ppk (Polyphosphate kinase) in Streptomyces coelicolor

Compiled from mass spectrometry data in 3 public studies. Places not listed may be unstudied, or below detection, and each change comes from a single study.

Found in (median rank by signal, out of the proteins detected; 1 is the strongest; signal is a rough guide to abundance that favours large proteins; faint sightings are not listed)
- cultured cells; no. 920 of 1800 (3 studies, 910 to 1100)

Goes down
- Streptomyces coelicolor colonies grown on SFM agar | strain 2H1I vs wild type | 2.7-fold (n=3)
- Streptomyces coelicolor colonies grown on SFM agar | strain 9H1A vs wild type | 2.1-fold (n=3)